# skr-14 (Skp1-related protein), Caenorhabditis elegans [Q9N3U9]

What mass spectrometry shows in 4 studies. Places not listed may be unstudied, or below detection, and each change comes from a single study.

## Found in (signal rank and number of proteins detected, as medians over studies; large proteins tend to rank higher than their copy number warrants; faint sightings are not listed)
  embryo — rank 970 of 1900 (1 study)
  whole organism — rank 2100 of 4800 (2 studies, 1600 to 2700)
  young adult — rank 3800 of 5400 (1 study)